== At5g14430 – Probable methyltransferase PMT9, Arabidopsis thaliana ==

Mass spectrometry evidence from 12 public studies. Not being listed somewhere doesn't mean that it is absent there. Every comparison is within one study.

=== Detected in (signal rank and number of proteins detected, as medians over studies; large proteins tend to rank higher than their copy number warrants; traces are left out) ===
seedling [no. 2600 of 3800 (3 studies, 2100 to 2700)]
root [no. 3000 of 4800 (3 studies, 170 to 4000)]
seed [no. 4200 of 7800 (1 study)]
whole plant [no. 4400 of 6300 (3 studies, 3000 to 4600)]

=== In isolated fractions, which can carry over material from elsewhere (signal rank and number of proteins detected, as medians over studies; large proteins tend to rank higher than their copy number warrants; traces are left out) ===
root, plasma membrane [no. 900 of 4800 (1 study)]
seed, monosomes [no. 1800 of 6300 (1 study)]

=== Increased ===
carbon starvation vs control with carbon, in atg8 nine-gene mutant [Arabidopsis thaliana plants]: 1.6× (n=4)

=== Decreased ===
imbibed (48 h) vs after-ripened seeds, monosomal fraction [seeds of Arabidopsis thaliana accession Cvi-0]: 7.6× (n=3)
Cvi-0 vs Col-0, imbibed seeds, monosomal fraction [seeds of Arabidopsis thaliana accession Cvi-0 vs seeds of Arabidopsis thaliana accession Col-0]: 2.8× (n=3)
Cvi-0 vs Col-0, imbibed seeds, polysomal fraction [seeds of Arabidopsis thaliana accession Cvi-0 vs seeds of Arabidopsis thaliana accession Col-0]: 3× (n=3)
bpg2 mutant with heterozygous uS10c deletion vs wild type [3-day-old Arabidopsis thaliana seedlings]: 5.1× (n=3)